**Macaca mulatta A-kinase anchoring protein 12 (AKAP12) [F7FKH5]**

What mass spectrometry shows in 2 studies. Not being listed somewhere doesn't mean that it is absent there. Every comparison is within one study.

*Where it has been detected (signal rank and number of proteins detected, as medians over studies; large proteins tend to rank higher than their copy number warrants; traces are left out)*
- ovary | #220 of 4400 (1 study)
- uterus | #580 of 4800 (1 study)
- cecum | #870 of 6500 (1 study)
- hypothalamus | #840 of 6100 (1 study)
- heart | #680 of 3300 (1 study)
- lung | #1000 of 6200 (1 study)
- carotid artery | #880 of 4500 (1 study)
- fallopian tube | #1100 of 6400 (1 study)
- superior temporal gyrus | #1300 of 6000 (1 study)
- dorsolateral prefrontal cortex | #550 of 1100 (1 study)
- entorhinal cortex | #620 of 1300 (1 study)
- frontal pole | #1400 of 6000 (1 study)
- duodenum | #1400 of 5900 (1 study)
- femoral vein | #1100 of 3300 (1 study)
- stomach | #1600 of 6600 (1 study)
- aortic arch | #1500 of 4800 (1 study)
- thyroid gland | #1500 of 5000 (1 study)
- spleen | #1700 of 6400 (1 study)
- pituitary gland | #1900 of 7200 (1 study)
- femoral artery | #1300 of 3500 (1 study)
- primary visual cortex | #780 of 1200 (1 study)
- thymus | #2000 of 6800 (1 study)
- kidney | #2200 of 5900 (1 study)
- facial skin | #1700 of 3400 (1 study)
- pancreas | #2800 of 5300 (1 study)
- liver | #2900 of 4900 (1 study)